PA0225 (Probable transcriptional regulator), Pseudomonas aeruginosa

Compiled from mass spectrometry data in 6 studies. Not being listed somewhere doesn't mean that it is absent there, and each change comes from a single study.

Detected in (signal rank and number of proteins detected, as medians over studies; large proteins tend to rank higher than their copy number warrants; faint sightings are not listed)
  cultured cells (Pseudomonas aeruginosa with Pseudomonas phage phiKZ); #1400 of 2700 (1 study)
  cultured cells (Pseudomonas aeruginosa with Pseudomonas phage WCHPA-P1); #1800 of 3400 (1 study)
  cultured cells; #2300 of 3900 (3 studies, 1600 to 2600)

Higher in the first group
  Pseudomonas aeruginosa cultured in LB medium to early stationary phase; oxaborole-resistant mutant 5 vs wild type: 1.6-fold (n=4)
  Pseudomonas aeruginosa cultured in LB medium to early stationary phase; oxaborole-resistant mutant 7 vs wild type: 1.6-fold (n=4)